GAP43 Neuromodulin in Macaca mulatta

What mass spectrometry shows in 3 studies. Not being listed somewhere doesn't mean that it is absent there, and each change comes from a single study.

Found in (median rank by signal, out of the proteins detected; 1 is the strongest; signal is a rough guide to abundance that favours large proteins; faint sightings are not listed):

- entorhinal cortex: no. 43 of 1300 (1 study)
- superior temporal gyrus: no. 120 of 6000 (1 study)
- dorsolateral prefrontal cortex: no. 60 of 1100 (1 study)
- primary visual cortex: no. 110 of 1200 (1 study)
- uterus: no. 2300 of 4800 (1 study)

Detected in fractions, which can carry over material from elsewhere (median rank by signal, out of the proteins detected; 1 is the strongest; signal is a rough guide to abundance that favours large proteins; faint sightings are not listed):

- prefrontal cortex, heat-stable fraction: no. 220 of 1200 (1 study)